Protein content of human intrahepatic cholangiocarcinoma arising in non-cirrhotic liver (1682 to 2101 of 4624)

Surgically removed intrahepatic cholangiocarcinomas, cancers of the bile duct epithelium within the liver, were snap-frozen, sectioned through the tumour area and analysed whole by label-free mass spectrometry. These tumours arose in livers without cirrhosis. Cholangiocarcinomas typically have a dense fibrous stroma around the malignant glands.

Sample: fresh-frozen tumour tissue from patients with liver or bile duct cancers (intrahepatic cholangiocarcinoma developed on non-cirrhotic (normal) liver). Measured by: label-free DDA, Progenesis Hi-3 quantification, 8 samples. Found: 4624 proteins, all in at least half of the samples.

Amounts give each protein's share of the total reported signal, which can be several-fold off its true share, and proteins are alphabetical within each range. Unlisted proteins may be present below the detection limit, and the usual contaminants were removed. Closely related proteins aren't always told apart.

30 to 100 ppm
ABAT, 4-aminobutyrate aminotransferase, mitochondrial
ABCB1, ATP-dependent translocase ABCB1
ABCC1, Multidrug resistance-associated protein 1
ACBD5, Acyl-CoA-binding domain-containing protein 5
ACE, Angiotensin-converting enzyme
ACIN1, Apoptotic chromatin condensation inducer in the nucleus
ACO1, Cytoplasmic aconitate hydratase
ACOT8, Acyl-coenzyme A thioesterase 8
ACOX3, Peroxisomal acyl-coenzyme A oxidase 3
ACSL5, Long-chain-fatty-acid--CoA ligase 5
ACY1, Aminoacylase-1
ADA, Adenosine deaminase
ADD3, Gamma-adducin
ADH5, Alcohol dehydrogenase class-3
AGPAT3, 1-acyl-sn-glycerol-3-phosphate acyltransferase gamma
AGPAT5, 1-acyl-sn-glycerol-3-phosphate acyltransferase epsilon
AGTRAP, Type-1 angiotensin II receptor-associated protein
AIMP1, Aminoacyl tRNA synthase complex-interacting multifunctional protein 1
AK3, GTP:AMP phosphotransferase AK3, mitochondrial
AKR1C3, Aldo-keto reductase family 1 member C3
ALG1, Chitobiosyldiphosphodolichol beta-mannosyltransferase
ALG12, Dol-P-Man:Man(7)GlcNAc(2)-PP-Dol alpha-1,6-mannosyltransferase
ANK3, Ankyrin-3
ANO10, Anoctamin-10
AOX1, Aldehyde oxidase
AP1S1, AP-1 complex subunit sigma-1A
AP2S1, AP-2 complex subunit sigma
AP3B1, AP-3 complex subunit beta-1
API5, Apoptosis inhibitor 5
APP, Amyloid-beta precursor protein
APRT, Adenine phosphoribosyltransferase
ARMC1, Armadillo repeat-containing protein 1
ARMH3, Armadillo-like helical domain-containing protein 3
ARSD, Arylsulfatase D
ASCC3, Activating signal cointegrator 1 complex subunit 3
ASGR1, Asialoglycoprotein receptor 1
ATL2, Atlastin-2
ATP11A, Phospholipid-transporting ATPase IH
ATP6V1C1, V-type proton ATPase subunit C 1
ATP6V1E1, V-type proton ATPase subunit E 1
ATP9A, Probable phospholipid-transporting ATPase IIA
B3GAT3, Galactosylgalactosylxylosylprotein 3-beta-glucuronosyltransferase 3
BASP1, Brain acid soluble protein 1
BCAS2, Pre-mRNA-splicing factor SPF27
BET1, BET1 homolog
BHMT, Betaine--homocysteine S-methyltransferase 1
BLVRA, Biliverdin reductase A
BRIX1, Ribosome biogenesis protein BRX1 homolog
BUB3, Mitotic checkpoint protein BUB3
BZW1, eIF5-mimic protein 2
C4BPA, C4b-binding protein alpha chain
CA1, Carbonic anhydrase 1
CACNA2D1, Voltage-dependent calcium channel subunit alpha-2/delta-1
CAD, Multifunctional protein CAD
CANT1, Soluble calcium-activated nucleotidase 1
CAPRIN1, Caprin-1
CAST, Calpastatin
CBR3, Carbonyl reductase [NADPH] 3
CCDC90B, Coiled-coil domain-containing protein 90B, mitochondrial
CD82, CD82 antigen
CD99, CD99 antigen
CDH17, Cadherin-17
CDHR2, Cadherin-related family member 2
CDIPT, CDP-diacylglycerol--inositol 3-phosphatidyltransferase
CELSR1, Cadherin EGF LAG seven-pass G-type receptor 1
CERT1, Ceramide transfer protein
CFH, Complement factor H
CHID1, Chitinase domain-containing protein 1
CHMP2A, Charged multivesicular body protein 2a
CHMP6, Charged multivesicular body protein 6
CKMT1A, Creatine kinase U-type, mitochondrial
CLCC1, Chloride channel CLIC-like protein 1
CLEC11A, C-type lectin domain family 11 member A
CLEC3B, Tetranectin
CLN6, Ceroid-lipofuscinosis neuronal protein 6
CLPP, ATP-dependent Clp protease proteolytic subunit, mitochondrial
CMAS, N-acylneuraminate cytidylyltransferase
CMTM6, CKLF-like MARVEL transmembrane domain-containing protein 6
CNN1, Calponin-1
CNOT1, CCR4-NOT transcription complex subunit 1
COA1, Cytochrome c oxidase assembly factor 1 homolog
COL5A1, Collagen alpha-1(V) chain
COX20, Cytochrome c oxidase assembly protein COX20, mitochondrial
CPM, Carboxypeptidase M
CRTAP, Cartilage-associated protein
CTBS, Di-N-acetylchitobiase
CTHRC1, Collagen triple helix repeat-containing protein 1
CYFIP2, Cytoplasmic FMR1-interacting protein 2
CYP2C8, Cytochrome P450 2C8
CYP2S1, Cytochrome P450 2S1
CYP4F11, Cytochrome P450 4F11
CYRIB, CYFIP-related Rac1 interactor B
DAB2, Disabled homolog 2
DAG1, Dystroglycan 1
DBNL, Drebrin-like protein
DBT, Lipoamide acyltransferase component of branched-chain alpha-keto acid dehydrogenase complex, mitochondrial
DDB1, DNA damage-binding protein 1
DECR2, Peroxisomal 2,4-dienoyl-CoA reductase [(3E)-enoyl-CoA-producing]
DLG1, Disks large homolog 1
DNAJC13, DnaJ homolog subfamily C member 13
DNAJC25, DnaJ homolog subfamily C member 25
ECE1, Endothelin-converting enzyme 1
ECHDC3, Enoyl-CoA hydratase domain-containing protein 3, mitochondrial
EGFR, Epidermal growth factor receptor
EIF3G, Eukaryotic translation initiation factor 3 subunit G
ELOVL7, Very long chain fatty acid elongase 7
EMILIN1, EMILIN-1
EPB41, Protein 4.1
EPB41L2, Band 4.1-like protein 2
EPDR1, Mammalian ependymin-related protein 1
EPHX2, Bifunctional epoxide hydrolase 2
ERGIC3, Endoplasmic reticulum-Golgi intermediate compartment protein 3
EVA1B, Protein eva-1 homolog B
FAH, Fumarylacetoacetase
FAM114A1, Protein NOXP20
FAM234A, Protein FAM234A
FAM3D, Protein FAM3D
FAM98A, Protein FAM98A
FAM98B, Protein FAM98B
FARP1, FERM, ARHGEF and pleckstrin domain-containing protein 1
FARSA, Phenylalanine--tRNA ligase alpha subunit
FBP1, Fructose-1,6-bisphosphatase 1
FDFT1, Squalene synthase
FECH, Ferrochelatase, mitochondrial
FIP1L1, Pre-mRNA 3'-end-processing factor FIP1
FMO4, Dimethylaniline monooxygenase [N-oxide-forming] 4
FMR1, Fragile X messenger ribonucleoprotein 1
FNDC3A, Fibronectin type-III domain-containing protein 3A
FTH1, Ferritin heavy chain
FUBP1, Far upstream element-binding protein 1
G3BP1, Ras GTPase-activating protein-binding protein 1
G6PD, Glucose-6-phosphate 1-dehydrogenase
GALK1, Galactokinase
GALNS, N-acetylgalactosamine-6-sulfatase
GALNT4, Polypeptide N-acetylgalactosaminyltransferase 4
GDE1, Glycerophosphodiester phosphodiesterase 1
GFM1, Elongation factor G, mitochondrial
GFPT1, Glutamine--fructose-6-phosphate aminotransferase [isomerizing] 1
GIMAP1, GTPase IMAP family member 1
GLT8D1, Glycosyltransferase 8 domain-containing protein 1
GLYR1, Cytokine-like nuclear factor N-PAC
GNPAT, Dihydroxyacetone phosphate acyltransferase
GOLGA2, Golgin subfamily A member 2
GOLGA7, Golgin subfamily A member 7
GOLM2, Protein GOLM2
GOSR2, Golgi SNAP receptor complex member 2
GPR89A, Golgi pH regulator A
GRSF1, G-rich sequence factor 1
HDAC1, Histone deacetylase 1
HIBCH, 3-hydroxyisobutyryl-CoA hydrolase, mitochondrial
HINT1, Adenosine 5'-monophosphoramidase HINT1
HK2, Hexokinase-2
HLA-DPB1, HLA class II histocompatibility antigen, DP beta 1 chain
HLA-E, HLA class I histocompatibility antigen, alpha chain E
HLA-F, HLA class I histocompatibility antigen, alpha chain F
HMGCS1, Hydroxymethylglutaryl-CoA synthase, cytoplasmic
HNRNPUL1, Heterogeneous nuclear ribonucleoprotein U-like protein 1
HPCAL1, Hippocalcin-like protein 1
HSDL2, Hydroxysteroid dehydrogenase-like protein 2
HTRA2, Serine protease HTRA2, mitochondrial
IFI16, Gamma-interferon-inducible protein 16
IGHG3, Immunoglobulin heavy constant gamma 3
IGKV4-1, Immunoglobulin kappa variable 4-1
IL1RAP, Interleukin-1 receptor accessory protein
INSR, Insulin receptor
IPO7, Importin-7
IPO9, Importin-9
ISOC1, Isochorismatase domain-containing protein 1
ITFG1, T-cell immunomodulatory protein
ITGAL, Integrin alpha-L
ITGAX, Integrin alpha-X
ITM2B, Integral membrane protein 2B
KCTD21, BTB/POZ domain-containing protein KCTD21
KIAA2013, Uncharacterized protein KIAA2013
KPNA4, Importin subunit alpha-3
LAMA1, Laminin subunit alpha-1
LAMA3, Laminin subunit alpha-3
LAMB2, Laminin subunit beta-2
LAMB3, Laminin subunit beta-3
LCLAT1, Lysocardiolipin acyltransferase 1
LMO7, LIM domain only protein 7
LPCAT2, Lysophosphatidylcholine acyltransferase 2
LRBA, Lipopolysaccharide-responsive and beige-like anchor protein
LRPAP1, Alpha-2-macroglobulin receptor-associated protein
LTA4H, Leukotriene A-4 hydrolase
LUC7L2, Putative RNA-binding protein Luc7-like 2
MACF1, Microtubule-actin cross-linking factor 1, isoforms 1/2/3/4/5
MAIP1, m-AAA protease-interacting protein 1, mitochondrial
MAN2B1, Lysosomal alpha-mannosidase
MAP4, Microtubule-associated protein 4
MARCHF5, E3 ubiquitin-protein ligase MARCHF5
MCCC1, Methylcrotonoyl-CoA carboxylase subunit alpha, mitochondrial
MCFD2, Multiple coagulation factor deficiency protein 2
MECR, Enoyl-[acyl-carrier-protein] reductase, mitochondrial
MELTF, Melanotransferrin
METAP1, Methionine aminopeptidase 1
METAP2, Methionine aminopeptidase 2
MFF, Mitochondrial fission factor
MGAT2, Alpha-1,6-mannosyl-glycoprotein 2-beta-N-acetylglucosaminyltransferase
MIA2, Melanoma inhibitory activity protein 2
MICAL2, [F-actin]-monooxygenase MICAL2
MICU2, Calcium uptake protein 2, mitochondrial
MMP2, 72 kDa type IV collagenase
MOB4, MOB-like protein phocein
MPDU1, Mannose-P-dolichol utilization defect 1 protein
MPST, 3-mercaptopyruvate sulfurtransferase
MRE11, Double-strand break repair protein MRE11
MRPL11, Large ribosomal subunit protein uL11m
MRPL15, Large ribosomal subunit protein uL15m
MRPL19, Large ribosomal subunit protein bL19m
MRPL23, Large ribosomal subunit protein uL23m
MRPL24, Large ribosomal subunit protein uL24m
MRPL28, Large ribosomal subunit protein bL28m
MRPL58, Large ribosomal subunit protein mL62
MRPS22, Small ribosomal subunit protein mS22
MRPS23, Small ribosomal subunit protein mS23
MRPS27, Small ribosomal subunit protein mS27
MRPS34, Small ribosomal subunit protein mS34
MT-ND4, NADH-ubiquinone oxidoreductase chain 4
MTFP1, Mitochondrial fission process protein 1
MTHFS, 5-formyltetrahydrofolate cyclo-ligase
MTTP, Microsomal triglyceride transfer protein large subunit
MUC1, Mucin-1
MYBBP1A, Myb-binding protein 1A
MYDGF, Myeloid-derived growth factor
MYO1E, Unconventional myosin-Ie
NAGK, N-acetyl-D-glucosamine kinase
NAMPT, Nicotinamide phosphoribosyltransferase
NBAS, NBAS subunit of NRZ tethering complex
NNMT, Nicotinamide N-methyltransferase
NRAS, GTPase NRas
NRM, Nurim
NT5E, 5'-nucleotidase
NTPCR, Cancer-related nucleoside-triphosphatase
NUDT21, Cleavage and polyadenylation specificity factor subunit 5
NUP160, Nuclear pore complex protein Nup160
NUP37, Nucleoporin Nup37
NUP58, Nucleoporin p58/p45
NUP98, Nuclear pore complex protein Nup98-Nup96
OAS2, 2'-5'-oligoadenylate synthase 2
OAS3, 2'-5'-oligoadenylate synthase 3
ODR4, Protein odr-4 homolog
OGDHL, 2-oxoglutarate dehydrogenase-like, mitochondrial
OLFML1, Olfactomedin-like protein 1
OLFML3, Olfactomedin-like protein 3
OMA1, Metalloendopeptidase OMA1, mitochondrial
OPA3, Optic atrophy 3 protein
OSBP, Oxysterol-binding protein 1
OTC, Ornithine transcarbamylase, mitochondrial
P3H1, Prolyl 3-hydroxylase 1
PABPN1, Polyadenylate-binding protein 2
PACSIN2, Protein kinase C and casein kinase substrate in neurons protein 2
PADI4, Protein-arginine deiminase type-4
PAFAH1B2, Platelet-activating factor acetylhydrolase IB subunit alpha2
PAICS, Bifunctional phosphoribosylaminoimidazole carboxylase/phosphoribosylaminoimidazole succinocarboxamide synthetase
PCMT1, Protein-L-isoaspartate(D-aspartate) O-methyltransferase
PCNA, Proliferating cell nuclear antigen
PCOLCE, Procollagen C-endopeptidase enhancer 1
PDCD4, Programmed cell death protein 4
PDP1, [Pyruvate dehydrogenase [acetyl-transferring]]-phosphatase 1, mitochondrial
PDXDC1, Pyridoxal-dependent decarboxylase domain-containing protein 1
PDZD8, PDZ domain-containing protein 8
PEPD, Xaa-Pro dipeptidase
PEX19, Peroxisomal biogenesis factor 19
PFDN2, Prefoldin subunit 2
PFKL, ATP-dependent 6-phosphofructokinase, liver type
PGLS, 6-phosphogluconolactonase
PGM2, Phosphopentomutase
PI4K2A, Phosphatidylinositol 4-kinase type 2-alpha
PLPP1, Phospholipid phosphatase 1
PMPCA, Mitochondrial-processing peptidase subunit alpha
PNLIP, Pancreatic triacylglycerol lipase
PNPT1, Polyribonucleotide nucleotidyltransferase 1, mitochondrial
PODXL, Podocalyxin
PPA2, Inorganic pyrophosphatase 2, mitochondrial
PPP1CB, Serine/threonine-protein phosphatase PP1-beta catalytic subunit
PRKAR2B, cAMP-dependent protein kinase type II-beta regulatory subunit
PRKRA, Interferon-inducible double-stranded RNA-dependent protein kinase activator A
PRMT1, Protein arginine N-methyltransferase 1
PRPF31, U4/U6 small nuclear ribonucleoprotein Prp31
PRPF6, Pre-mRNA-processing factor 6
PSIP1, PC4 and SFRS1-interacting protein
PSMB2, Proteasome subunit beta type-2
PSMC2, 26S proteasome regulatory subunit 7
PSMC5, 26S proteasome regulatory subunit 8
PSMD2, 26S proteasome non-ATPase regulatory subunit 2
PTCD3, Small ribosomal subunit protein mS39
PTGR1, Prostaglandin reductase 1
PTGS1, Prostaglandin G/H synthase 1
PTPN6, Tyrosine-protein phosphatase non-receptor type 6
PTPRF, Receptor-type tyrosine-protein phosphatase F
PTPRJ, Receptor-type tyrosine-protein phosphatase eta
PYCARD, Apoptosis-associated speck-like protein containing a CARD
PYGB, Glycogen phosphorylase, brain form
RAB25, Ras-related protein Rab-25
RAB3B, Ras-related protein Rab-3B
RAB43, Ras-related protein Rab-43
RAB4A, Ras-related protein Rab-4A
RAB9A, Ras-related protein Rab-9A
RAE1, mRNA export factor RAE1
RANBP1, Ran-specific GTPase-activating protein
RBM14, RNA-binding protein 14
RBM25, RNA-binding protein 25
RBM47, RNA-binding protein 47
RBP4, Retinol-binding protein 4
RDH11, Retinol dehydrogenase 11
RHOT1, Mitochondrial Rho GTPase 1
RMDN2, Regulator of microtubule dynamics protein 2
RNH1, Ribonuclease inhibitor
RNPS1, RNA-binding protein with serine-rich domain 1
RPL38, Large ribosomal subunit protein eL38
RPL8, Large ribosomal subunit protein uL2
RPS26, Small ribosomal subunit protein eS26
RRAS, Ras-related protein R-Ras
RRS1, Ribosome biogenesis regulatory protein homolog
S100A1, Protein S100-A1
S100A12, Protein S100-A12
S100A13, Protein S100-A13
SCAMP1, Secretory carrier-associated membrane protein 1
SCYL1, N-terminal kinase-like protein
SDC1, Syndecan-1
SEC11C, Signal peptidase complex catalytic subunit SEC11C
SELENBP1, Methanethiol oxidase
SELENOT, Thioredoxin reductase-like selenoprotein T
SEPTIN6, Septin-6
SERINC1, Serine incorporator 1
SERPINE1, Plasminogen activator inhibitor 1
SERPINF2, Alpha-2-antiplasmin
SF1, Splicing factor 1
SGCD, Delta-sarcoglycan
SH3BGRL, Adapter SH3BGRL
SH3GLB1, Endophilin-B1
SIRPA, Tyrosine-protein phosphatase non-receptor type substrate 1
SKIC8, Superkiller complex protein 8
SLC16A3, Monocarboxylate transporter 4
SLC1A5, Neutral amino acid transporter B(0)
SLC25A18, Mitochondrial glutamate carrier 2
SLC27A3, Long-chain fatty acid transport protein 3
SLC27A4, Long-chain fatty acid transport protein 4
SLC30A7, Zinc transporter 7
SLC33A1, Acetyl-coenzyme A transporter 1
SLC44A1, Choline transporter-like protein 1
SLIRP, SRA stem-loop-interacting RNA-binding protein, mitochondrial
SMARCA5, SWI/SNF-related matrix-associated actin-dependent regulator of chromatin subfamily A member 5
SMARCC2, SWI/SNF complex subunit SMARCC2
SMC1A, Structural maintenance of chromosomes protein 1A
SMC3, Structural maintenance of chromosomes protein 3
SNAP29, Synaptosomal-associated protein 29
SNRPA, U1 small nuclear ribonucleoprotein A
SNRPB2, U2 small nuclear ribonucleoprotein B''
SNU13, NHP2-like protein 1
SNW1, SNW domain-containing protein 1
SNX2, Sorting nexin-2
SNX3, Sorting nexin-3
SOAT1, Sterol O-acyltransferase 1
SORD, Sorbitol dehydrogenase
SPINT1, Kunitz-type protease inhibitor 1
SPNS1, Protein spinster homolog 1
SQLE, Squalene monooxygenase
SRP68, Signal recognition particle subunit SRP68
ST13, Hsc70-interacting protein
ST14, Suppressor of tumorigenicity 14 protein
STAU1, Double-stranded RNA-binding protein Staufen homolog 1
STBD1, Starch-binding domain-containing protein 1
STRAP, Serine-threonine kinase receptor-associated protein
STRN3, Striatin-3
STX16, Syntaxin-16
STX2, Syntaxin-2
SULT2A1, Sulfotransferase 2A1
SUPT16H, FACT complex subunit SPT16
SYNE2, Nesprin-2
TALDO1, Transaldolase
TAX1BP3, Tax1-binding protein 3
TESC, Calcineurin B homologous protein 3
TGFB1, Transforming growth factor beta-1 proprotein
TGOLN2, Trans-Golgi network integral membrane protein 2
THRAP3, Thyroid hormone receptor-associated protein 3
TIMM10, Mitochondrial import inner membrane translocase subunit Tim10
TIMM17B, Mitochondrial import inner membrane translocase subunit Tim17-B
TIMM44, Mitochondrial import inner membrane translocase subunit TIM44
TIMM8B, Mitochondrial import inner membrane translocase subunit Tim8 B
TIMM9, Mitochondrial import inner membrane translocase subunit Tim9
TMED1, Transmembrane emp24 domain-containing protein 1
TMEM14C, Transmembrane protein 14C
TMEM192, Transmembrane protein 192
TMEM245, Transmembrane protein 245
TMEM258, Dolichyl-diphosphooligosaccharide--protein glycosyltransferase subunit TMEM258
TMEM63A, Mechanosensitive cation channel TMEM63A
TMEM70, Transmembrane protein 70, mitochondrial
TMEM87A, Transmembrane protein 87A
TMTC3, Protein O-mannosyl-transferase TMTC3
TNKS1BP1, 182 kDa tankyrase-1-binding protein
TRIM25, E3 ubiquitin/ISG15 ligase TRIM25
TSPAN9, Tetraspanin-9
TTC1, Tetratricopeptide repeat protein 1
TXNL1, Thioredoxin-like protein 1
TXNRD1, Thioredoxin reductase 1, cytoplasmic
UBE2V1, Ubiquitin-conjugating enzyme E2 variant 1
UBQLN4, Ubiquilin-4
UBXN1, UBX domain-containing protein 1
UFM1, Ubiquitin-fold modifier 1
UGDH, UDP-glucose 6-dehydrogenase
UGT1A10, UDP-glucuronosyltransferase 1A10
UGT1A4, UDP-glucuronosyltransferase 1A4
UGT1A8, UDP-glucuronosyltransferase 1A8
UGT2A3, UDP-glucuronosyltransferase 2A3
UPF1, Regulator of nonsense transcripts 1
UQCRQ, Cytochrome b-c1 complex subunit 8
USP14, Ubiquitin carboxyl-terminal hydrolase 14
USP39, Ubiquitin carboxyl-terminal hydrolase 39
VBP1, Prefoldin subunit 3
VPS26A, Vacuolar protein sorting-associated protein 26A
VPS4B, Vacuolar protein sorting-associated protein 4B
VPS53, Vacuolar protein sorting-associated protein 53 homolog
VTA1, Vacuolar protein sorting-associated protein VTA1 homolog
WASF2, Actin-binding protein WASF2
WFS1, Wolframin
YES1, Tyrosine-protein kinase Yes
YME1L1, ATP-dependent zinc metalloprotease YME1L1
ZNF207, BUB3-interacting and GLEBS motif-containing protein ZNF207